Arabidopsis thaliana CKB3 – Casein kinase II subunit beta-3

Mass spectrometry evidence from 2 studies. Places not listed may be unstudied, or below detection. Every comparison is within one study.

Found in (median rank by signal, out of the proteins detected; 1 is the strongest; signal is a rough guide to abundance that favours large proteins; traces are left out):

• whole plant [no. 5200 of 10000 (1 study)]

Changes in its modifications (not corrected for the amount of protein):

• S13 and/or S14 phosphorylation (O81275): Arabidopsis thaliana suspension cell cultures; phosphate vs phosphate-starved: quantified only in phosphate (n=4)
• S6 and/or S16 phosphorylation (O81275): Arabidopsis thaliana suspension cell cultures; phosphate vs phosphate-starved: quantified only in phosphate (n=4)